# Oryza sativa rpoB, DNA-directed RNA polymerase subunit beta

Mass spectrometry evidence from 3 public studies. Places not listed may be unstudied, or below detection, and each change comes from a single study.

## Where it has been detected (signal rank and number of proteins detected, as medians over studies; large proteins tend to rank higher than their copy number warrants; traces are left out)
* leaf; rank 2400 of 6800 (2 studies, 1300 to 3500)
* shoot; rank 2900 of 4300 (1 study)
* shoot (Oryza sativa with Rhizoctonia solani); rank 3000 of 4300 (1 study)